Title: Plasmodium falciparum PF3D7_0524800 (Ubiquitin fusion degradation protein 1, putative) [Q8I3L7]

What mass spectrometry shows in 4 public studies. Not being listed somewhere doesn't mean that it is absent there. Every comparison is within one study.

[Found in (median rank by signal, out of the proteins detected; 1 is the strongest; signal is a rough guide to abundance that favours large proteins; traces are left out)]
- cultured cells  no. 1500 of 3800 (2 studies, 1000 to 1900)
- stage V gametocytes  no. 1400 of 2300 (1 study)
- asexual blood stage (Plasmodium falciparum with Homo sapiens)  no. 2600 of 5900 (1 study)
- gametocytes  no. 2400 of 4300 (1 study)

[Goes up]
- GID2 knockout vs wild type — Plasmodium falciparum parasites in cultured human red blood cells, whole cell lysate — 2.1× (n=5)

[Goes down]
- GD1 knockout vs wild type, day 3 — Plasmodium falciparum gametocytes in cultured human red blood cells — 1.5× (n=5)